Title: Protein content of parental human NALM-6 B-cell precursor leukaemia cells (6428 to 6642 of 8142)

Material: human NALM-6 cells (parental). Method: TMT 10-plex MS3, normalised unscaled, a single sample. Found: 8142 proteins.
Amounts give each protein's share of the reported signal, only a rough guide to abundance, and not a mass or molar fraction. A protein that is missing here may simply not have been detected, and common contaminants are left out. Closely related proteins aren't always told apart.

6428. Sodium- and chloride-dependent glycine transporter 1 (SLC6A9) [P48067]; 14 ppm
6429. Peptidyl-tRNA hydrolase (PTRH1) [Q86Y79]; 14 ppm
6430. S-adenosylmethionine decarboxylase proenzyme (AMD1) [P17707]; 14 ppm
6431. Protein S100-A9 (S100A9) [P06702]; 14 ppm
6432. Protein-glucosylgalactosylhydroxylysine glucosidase (PGGHG) [Q32M88]; 14 ppm
6433. AL358075.4 [GENCDS_ENST00000540385.2]; 14 ppm
6434. tRNA (uracil-5-)-methyltransferase homolog B (TRMT2B) [Q96GJ1]; 14 ppm
6435. Plakophilin-4 (PKP4) [Q99569]; 14 ppm
6436. Peroxisomal membrane protein PEX16 (PEX16) [Q9Y5Y5]; 14 ppm
6437. Caspase recruitment domain-containing protein 11 (CARD11) [Q9BXL7]; 14 ppm
6438. Serine/threonine-protein phosphatase 2A regulatory subunit B'' subunit beta (PPP2R3B) [Q9Y5P8]; 14 ppm
6439. Hydroxyacylglutathione hydrolase-like protein (HAGHL) [Q6PII5]; 14 ppm
6440. Single-stranded DNA-binding protein 3 (SSBP3) [Q9BWW4]; 14 ppm
6441. Transcriptional adapter 2-alpha (TADA2A) [O75478]; 14 ppm
6442. Protein cramped-like (CRAMP1) [Q96RY5]; 14 ppm
6443. RCC1 and BTB domain-containing protein 2 (RCBTB2) [O95199]; 14 ppm
6444. chromosome 12 open reading frame 73 (C12orf73) [GENCDS_ENST00000553183.5]; 14 ppm
6445. Protein spire homolog 1 (SPIRE1) [Q08AE8]; 14 ppm
6446. WAS/WASL-interacting protein family member 3 (WIPF3) [A6NGB9]; 14 ppm
6447. Nucleoside diphosphate phosphatase ENTPD5 (ENTPD5) [O75356]; 14 ppm
6448. MAPK regulated corepressor interacting protein 2 (MCRIP2) [Q9BUT9]; 14 ppm
6449. Fanconi anemia group A protein (FANCA) [O15360]; 14 ppm
6450. UBX domain-containing protein 8 (UBXN8) [O00124]; 14 ppm
6451. E3 ubiquitin-protein ligase TRIM8 (TRIM8) [Q9BZR9]; 14 ppm
6452. AMMECR1-like protein (AMMECR1L) [Q6DCA0]; 14 ppm
6453. Mitogen-activated protein kinase kinase kinase 6 (MAP3K6) [O95382]; 14 ppm
6454. Epithelial cell adhesion molecule (EPCAM) [P16422]; 14 ppm
6455. Peroxisomal ATPase PEX6 (PEX6) [Q13608]; 14 ppm
6456. chromosome 20 open reading frame 24 (C20orf24) [GENCDS_ENST00000342422.3]; 14 ppm
6457. Protein FAM98C (FAM98C) [Q17RN3]; 14 ppm
6458. KIAA1522 [GENCDS_ENST00000401073.6]; 14 ppm
6459. Myosin-14 (MYH14) [Q7Z406]; 14 ppm
6460. Phosphatidylinositol N-acetylglucosaminyltransferase subunit A (PIGA) [P37287]; 14 ppm
6461. E3 ubiquitin-protein ligase RNF149 (RNF149) [Q8NC42]; 14 ppm
6462. RNA exonuclease 5 (REXO5) [Q96IC2]; 14 ppm
6463. E3 ubiquitin-protein ligase TRIM37 (TRIM37) [O94972]; 14 ppm
6464. E3 SUMO-protein ligase KIAA1586 (KIAA1586) [Q9HCI6]; 14 ppm
6465. DNA topoisomerase I, mitochondrial (TOP1MT) [Q969P6]; 14 ppm
6466. Zinc finger protein 518B (ZNF518B) [Q9C0D4]; 13 ppm
6467. Mitochondrial assembly of ribosomal large subunit protein 1 (MALSU1) [Q96EH3]; 13 ppm
6468. Sorting nexin-11 (SNX11) [Q9Y5W9]; 13 ppm
6469. Transmembrane protein 186 (TMEM186) [Q96B77]; 13 ppm
6470. Inactive phospholipase C-like protein 1 (PLCL1) [Q15111]; 13 ppm
6471. Radical S-adenosyl methionine domain-containing protein 1, mitochondrial (RSAD1) [Q9HA92]; 13 ppm
6472. Zinc finger protein 100 (ZNF100) [Q8IYN0]; 13 ppm
6473. Zinc finger protein 655 (ZNF655) [Q8N720]; 13 ppm
6474. 5-azacytidine-induced protein 2 (AZI2) [Q9H6S1]; 13 ppm
6475. RNA-binding protein 38 (RBM38) [Q9H0Z9]; 13 ppm
6476. Coiled-coil domain-containing protein 14 (CCDC14) [Q49A88]; 13 ppm
6477. F-box only protein 46 (FBXO46) [Q6PJ61]; 13 ppm
6478. Mitochondrial basic amino acids transporter (SLC25A29) [Q8N8R3]; 13 ppm
6479. family with sequence similarity 122A (FAM122A) [GENCDS_ENST00000394264.5]; 13 ppm
6480. AP-1 complex subunit sigma-3 (AP1S3) [Q96PC3]; 13 ppm
6481. Complement C3 (C3) [P01024]; 13 ppm
6482. Small integral membrane protein 20 (SMIM20) [Q8N5G0]; 13 ppm
6483. Tubulin beta-3 chain (TUBB3) [Q13509]; 13 ppm
6484. Protein-associating with the carboxyl-terminal domain of ezrin (SCYL3) [Q8IZE3]; 13 ppm
6485. Transmembrane protein 223 (TMEM223) [A0PJW6]; 13 ppm
6486. Ran guanine nucleotide release factor (RANGRF) [Q9HD47]; 13 ppm
6487. Tumor necrosis factor alpha-induced protein 2 (TNFAIP2) [Q03169]; 13 ppm
6488. Bcl-2-like protein 1 (BCL2L1) [Q07817]; 13 ppm
6489. Tax1-binding protein 3 (TAX1BP3) [O14907]; 13 ppm
6490. Protein FAM234A (FAM234A) [Q9H0X4]; 13 ppm
6491. Sigma non-opioid intracellular receptor 1 (SIGMAR1) [Q99720]; 13 ppm
6492. Immunoglobulin heavy constant delta (IGHD) [P01880]; 13 ppm
6493. NF-kappa-B inhibitor-interacting Ras-like protein 2 (NKIRAS2) [Q9NYR9]; 13 ppm
6494. Transmembrane and coiled-coil domain-containing protein 6 (TMCO6) [Q96DC7]; 13 ppm
6495. MIEF1 upstream open reading frame protein (AL022312.1) [GENCDS_ENST00000637854.1]; 13 ppm
6496. Zinc finger protein 324A (ZNF324) [O75467]; 13 ppm
6497. AT-rich interactive domain-containing protein 5B (ARID5B) [Q14865]; 13 ppm
6498. Transmembrane protein 102 (TMEM102) [Q8N9M5]; 13 ppm
6499. Kinesin-like protein KIFC3 (KIFC3) [Q9BVG8]; 13 ppm
6500. Nuclear distribution protein nudE-like 1 (NDEL1) [Q9GZM8]; 13 ppm
6501. Dolichyl pyrophosphate Glc1Man9GlcNAc2 alpha-1,3-glucosyltransferase (ALG8) [Q9BVK2]; 13 ppm
6502. Oligosaccharyltransferase complex subunit OSTC (OSTC) [Q9NRP0]; 13 ppm
6503. Zinc finger protein 691 (ZNF691) [Q5VV52]; 13 ppm
6504. KIAA1551 [GENCDS_ENST00000312561.8]; 13 ppm
6505. Protein angel homolog 2 (ANGEL2) [Q5VTE6]; 13 ppm
6506. Zinc phosphodiesterase ELAC protein 1 (ELAC1) [Q9H777]; 13 ppm
6507. Dyslexia-associated protein KIAA0319-like protein (KIAA0319L) [Q8IZA0]; 13 ppm
6508. STAGA complex 65 subunit gamma (SUPT7L) [O94864]; 13 ppm
6509. Zinc finger protein 746 (ZNF746) [Q6NUN9]; 13 ppm
6510. Apoptosis regulatory protein Siva (SIVA1) [O15304]; 13 ppm
6511. Retinol dehydrogenase 10 (RDH10) [Q8IZV5]; 13 ppm
6512. RNA-binding E3 ubiquitin-protein ligase MEX3C (MEX3C) [Q5U5Q3]; 13 ppm
6513. Serum response factor (SRF) [P11831]; 13 ppm
6514. Zinc finger HIT domain-containing protein 3 (ZNHIT3) [Q15649]; 13 ppm
6515. UbiA prenyltransferase domain-containing protein 1 (UBIAD1) [Q9Y5Z9]; 13 ppm
6516. tRNA N(3)-cytidine methyltransferase METTL6 (METTL6) [Q8TCB7]; 13 ppm
6517. START domain-containing protein 10 (STARD10) [Q9Y365]; 13 ppm
6518. Ligand-dependent nuclear receptor corepressor-like protein (LCORL) [Q8N3X6]; 13 ppm
6519. Oxysterol-binding protein-related protein 7 (OSBPL7) [Q9BZF2]; 13 ppm
6520. Prickle planar cell polarity protein 3 (PRICKLE3) [O43900]; 13 ppm
6521. CDP-diacylglycerol--inositol 3-phosphatidyltransferase (CDIPT) [O14735]; 13 ppm
6522. Partner and localizer of BRCA2 (PALB2) [Q86YC2]; 13 ppm
6523. Inhibitor of growth protein 2 (ING2) [Q9H160]; 13 ppm
6524. Zinc finger protein 70 (ZNF70) [Q9UC06]; 13 ppm
6525. Methylcytosine dioxygenase TET2 (TET2) [Q6N021]; 13 ppm
6526. Quinone oxidoreductase PIG3 (TP53I3) [Q53FA7]; 13 ppm
6527. GTP-binding protein 8 (GTPBP8) [Q8N3Z3]; 13 ppm
6528. Probable thioesterase PNKD (PNKD) [Q8N490]; 13 ppm
6529. UDP-N-acetylglucosamine transferase subunit ALG13 (ALG13) [Q9NP73]; 13 ppm
6530. Tetratricopeptide repeat protein 13 (TTC13) [Q8NBP0]; 13 ppm
6531. Beta-soluble NSF attachment protein (NAPB) [Q9H115]; 13 ppm
6532. WD repeat-containing protein WRAP73 (WRAP73) [Q9P2S5]; 13 ppm
6533. SMC5-SMC6 complex localization factor protein 2 (SLF2) [Q8IX21]; 13 ppm
6534. Catechol O-methyltransferase domain-containing protein 1 (COMTD1) [Q86VU5]; 13 ppm
6535. Probable N-acetyltransferase 14 (NAT14) [Q8WUY8]; 13 ppm
6536. Tyrosine-protein kinase transmembrane receptor ROR2 (ROR2) [Q01974]; 13 ppm
6537. T-cell acute lymphocytic leukemia protein 1 (TAL1) [P17542]; 13 ppm
6538. Palmitoyltransferase ZDHHC3 (ZDHHC3) [Q9NYG2]; 13 ppm
6539. Leucine-rich repeats and immunoglobulin-like domains protein 2 (LRIG2) [O94898]; 13 ppm
6540. Fanconi anemia core complex-associated protein 100 (FAAP100) [Q0VG06]; 13 ppm
6541. Lambda-crystallin homolog (CRYL1) [Q9Y2S2]; 13 ppm
6542. Delta(24)-sterol reductase (DHCR24) [Q15392]; 13 ppm
6543. NLR family member X1 (NLRX1) [Q86UT6]; 13 ppm
6544. Homeobox protein TGIF2 (TGIF2) [Q9GZN2]; 13 ppm
6545. Zinc finger protein 316 (ZNF316) [A6NFI3]; 13 ppm
6546. R3H domain-containing protein 4 (R3HDM4) [Q96D70]; 13 ppm
6547. Protein canopy homolog 4 (CNPY4) [Q8N129]; 13 ppm
6548. Uncharacterized protein C9orf40 (C9orf40) [Q8IXQ3]; 13 ppm
6549. UL16-binding protein 3 (ULBP3) [Q9BZM4]; 13 ppm
6550. F-actin-uncapping protein LRRC16A (CARMIL1) [Q5VZK9]; 13 ppm
6551. amino-terminal enhancer of split (AES) [GENCDS_ENST00000221561.12]; 13 ppm
6552. Pleckstrin homology-like domain family B member 3 (PHLDB3) [Q6NSJ2]; 13 ppm
6553. Ankyrin repeat domain-containing protein 46 (ANKRD46) [Q86W74]; 13 ppm
6554. SH2 domain-containing protein 3C (SH2D3C) [Q8N5H7]; 13 ppm
6555. Selenocysteine insertion sequence-binding protein 2-like (SECISBP2L) [Q93073]; 13 ppm
6556. Vesicle transport protein SFT2C (SFT2D3) [Q587I9]; 13 ppm
6557. protein kinase C eta (PRKCH) [GENCDS_ENST00000332981.9]; 13 ppm
6558. Zinc finger and BTB domain-containing protein 10 (ZBTB10) [Q96DT7]; 13 ppm
6559. Transmembrane and ubiquitin-like domain-containing protein 1 (TMUB1) [Q9BVT8]; 13 ppm
6560. Proteinase-activated receptor 4 (F2RL3) [Q96RI0]; 13 ppm
6561. INO80 complex subunit E (INO80E) [Q8NBZ0]; 13 ppm
6562. Protein spinster homolog 1 (SPNS1) [Q9H2V7]; 13 ppm
6563. Malignant fibrous histiocytoma-amplified sequence 1 (MFHAS1) [Q9Y4C4]; 13 ppm
6564. Krueppel-like factor 16 (KLF16) [Q9BXK1]; 13 ppm
6565. Protein GPR108 (GPR108) [Q9NPR9]; 13 ppm
6566. DNA-directed DNA/RNA polymerase mu (POLM) [Q9NP87]; 13 ppm
6567. FSD1-like protein (FSD1L) [Q9BXM9]; 12 ppm
6568. Serine/threonine-protein phosphatase 2A 55 kDa regulatory subunit B delta isoform (PPP2R2D) [Q66LE6]; 12 ppm
6569. Ubiquitin-like protein ATG12 (ATG12) [O94817]; 12 ppm
6570. membrane associated ring-CH-type finger 7 (GENCDS_ENST00000409175.5); 12 ppm
6571. Centromere protein R (ITGB3BP) [Q13352]; 12 ppm
6572. Receptor expression-enhancing protein 3 (REEP3) [Q6NUK4]; 12 ppm
6573. Ferredoxin-2, mitochondrial (FDX2) [Q6P4F2]; 12 ppm
6574. DNA repair protein RAD51 homolog 4 (RAD51D) [O75771]; 12 ppm
6575. Polypeptide N-acetylgalactosaminyltransferase 12 (GALNT12) [Q8IXK2]; 12 ppm
6576. Semaphorin-4C (SEMA4C) [Q9C0C4]; 12 ppm
6577. E3 ubiquitin-protein ligase TRIM58 (TRIM58) [Q8NG06]; 12 ppm
6578. NEDD8-conjugating enzyme UBE2F (UBE2F) [Q969M7]; 12 ppm
6579. Ubiquitin-conjugating enzyme E2 J2 (UBE2J2) [Q8N2K1]; 12 ppm
6580. Intraflagellar transport protein 122 homolog (IFT122) [Q9HBG6]; 12 ppm
6581. Endonuclease 8-like 2 (NEIL2) [Q969S2]; 12 ppm
6582. Mitoguardin 2 (MIGA2) [Q7L4E1]; 12 ppm
6583. Testis-expressed protein 11 (TEX11) [Q8IYF3]; 12 ppm
6584. Uncharacterized protein C1orf122 (C1orf122) [Q6ZSJ8]; 12 ppm
6585. Paraneoplastic antigen-like protein 8A (PNMA8A) [Q86V59]; 12 ppm
6586. Islet cell autoantigen 1 (ICA1) [Q05084]; 12 ppm
6587. NF-kappa-B inhibitor alpha (NFKBIA) [P25963]; 12 ppm
6588. Protein mono-ADP-ribosyltransferase PARP4 (PARP4) [Q9UKK3]; 12 ppm
6589. Sorting nexin-18 (SNX18) [Q96RF0]; 12 ppm
6590. Sphingolipid delta(4)-desaturase DES1 (DEGS1) [O15121]; 12 ppm
6591. Transcriptional adapter 1 (TADA1) [Q96BN2]; 12 ppm
6592. Protein-L-histidine N-pros-methyltransferase (METTL9) [Q9H1A3]; 12 ppm
6593. AN1-type zinc finger protein 3 (ZFAND3) [Q9H8U3]; 12 ppm
6594. Semaphorin-4B (SEMA4B) [Q9NPR2]; 12 ppm
6595. Interferon gamma receptor 1 (IFNGR1) [P15260]; 12 ppm
6596. B-cell CLL/lymphoma 7 protein family member C (BCL7C) [Q8WUZ0]; 12 ppm
6597. Sodium-dependent multivitamin transporter (SLC5A6) [Q9Y289]; 12 ppm
6598. tRNA wybutosine-synthesizing protein 2 homolog (TRMT12) [Q53H54]; 12 ppm
6599. Copper-transporting ATPase 2 (ATP7B) [P35670]; 12 ppm
6600. DnaJ homolog subfamily B member 5 (DNAJB5) [O75953]; 12 ppm
6601. Carbonic anhydrase 2 (CA2) [P00918]; 12 ppm
6602. TRAF3-interacting protein 1 (TRAF3IP1) [Q8TDR0]; 12 ppm
6603. AP-3 complex subunit mu-2 (AP3M2) [P53677]; 12 ppm
6604. UPF0688 protein C1orf174 (C1orf174) [Q8IYL3]; 12 ppm
6605. Ankyrin repeat and IBR domain-containing protein 1 (ANKIB1) [Q9P2G1]; 12 ppm
6606. Tumor necrosis factor alpha-induced protein 8-like protein 2 (TNFAIP8L2) [Q6P589]; 12 ppm
6607. Large ribosomal subunit protein mL63 (MRPL57) [Q9BQC6]; 12 ppm
6608. Mitochondrial inner membrane protease subunit 2 (IMMP2L) [Q96T52]; 12 ppm
6609. Phospholipid scramblase 3 (PLSCR3) [Q9NRY6]; 12 ppm
6610. AP-4 complex subunit sigma-1 (AP4S1) [Q9Y587]; 12 ppm
6611. Homocysteine-responsive endoplasmic reticulum-resident ubiquitin-like domain member 1 protein (HERPUD1) [Q15011]; 12 ppm
6612. OTU domain-containing protein 3 (OTUD3) [Q5T2D3]; 12 ppm
6613. Lysozyme C (LYZ) [P61626]; 12 ppm
6614. Proline and serine-rich protein 1 (PROSER1) [Q86XN7]; 12 ppm
6615. DDB1- and CUL4-associated factor 10 (DCAF10) [Q5QP82]; 12 ppm
6616. Iron-sulfur cluster transfer protein NUBPL (NUBPL) [Q8TB37]; 12 ppm
6617. Phosphopantothenoylcysteine decarboxylase (PPCDC) [Q96CD2]; 12 ppm
6618. Acylphosphatase-2 (ACYP2) [P14621]; 12 ppm
6619. SWI/SNF-related matrix-associated actin-dependent regulator of chromatin subfamily A member 1 (SMARCA1) [P28370]; 12 ppm
6620. Ergosterol biosynthetic protein 28 homolog (ERG28) [Q9UKR5]; 12 ppm
6621. Long-chain fatty acid transport protein 6 (SLC27A6) [Q9Y2P4]; 12 ppm
6622. tRNA N6-adenosine threonylcarbamoyltransferase, mitochondrial (OSGEPL1) [Q9H4B0]; 12 ppm
6623. Transmembrane protein 237 (TMEM237) [Q96Q45]; 12 ppm
6624. HLA class II histocompatibility antigen, DQ beta 1 chain (HLA-DQB1) [P01920]; 12 ppm
6625. Protein YIF1B (YIF1B) [Q5BJH7]; 12 ppm
6626. AMP deaminase 3 (AMPD3) [Q01432]; 12 ppm
6627. Mitogen-activated protein kinase kinase kinase 2 (MAP3K2) [Q9Y2U5]; 12 ppm
6628. ATP-binding cassette sub-family C member 5 (ABCC5) [O15440]; 12 ppm
6629. Protein O-mannosyl-transferase TMTC3 (TMTC3) [Q6ZXV5]; 12 ppm
6630. Probable tRNA (uracil-O(2)-)-methyltransferase (TRMT44) [Q8IYL2]; 12 ppm
6631. Ceramide-1-phosphate transfer protein (CPTP) [Q5TA50]; 12 ppm
6632. Ras association domain-containing protein 7 (RASSF7) [Q02833]; 12 ppm
6633. Rho-related BTB domain-containing protein 3 (RHOBTB3) [O94955]; 12 ppm
6634. Probable RNA-binding protein 18 (RBM18) [Q96H35]; 12 ppm
6635. Protein LBH (LBH) [Q53QV2]; 12 ppm
6636. Dehydrodolichyl diphosphate synthase complex subunit NUS1 (NUS1) [Q96E22]; 12 ppm
6637. Cyclin-C (CCNC) [P24863]; 12 ppm
6638. Beta-1,4-glucuronyltransferase 1 (B4GAT1) [O43505]; 12 ppm
6639. Mitochondrial dynamics protein MID49 (MIEF2) [Q96C03]; 12 ppm
6640. NEDD4 family-interacting protein 1 (NDFIP1) [Q9BT67]; 12 ppm
6641. F-box only protein 21 (FBXO21) [O94952]; 12 ppm
6642. GRAM domain-containing protein 4 (GRAMD4) [Q6IC98]; 12 ppm